Tousled like kinase 2 (TLK2) in Gallus gallus

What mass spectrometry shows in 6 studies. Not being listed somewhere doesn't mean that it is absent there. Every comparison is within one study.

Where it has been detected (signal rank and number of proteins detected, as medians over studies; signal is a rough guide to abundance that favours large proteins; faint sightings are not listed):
liver	rank 990 of 5300 (1 study)
DT40 cells	rank 2700 of 5100 (2 studies, 2600 to 2800)
midbrain	rank 3600 of 5800 (1 study)

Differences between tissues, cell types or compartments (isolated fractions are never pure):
migrasomes (collagen) vs cell body — Gallus gallus embryo cells — 1.8× lower (n=3)
migrasomes (trypsin) vs cell body — Gallus gallus embryo cells — 2× lower (n=2)

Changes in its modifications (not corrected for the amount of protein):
S158 phosphorylation (A0A3Q2TUS7): diapause (cold storage at 16 °C for about a week) vs fresh — chicken embryos (blastoderm) — 1.4× higher (n=3)
S170+S176 phosphorylation (A0A3Q2TUS7): cold storage at 16 °C for 1 day vs fresh — chicken embryos (blastoderm) — 1.4× higher (n=3)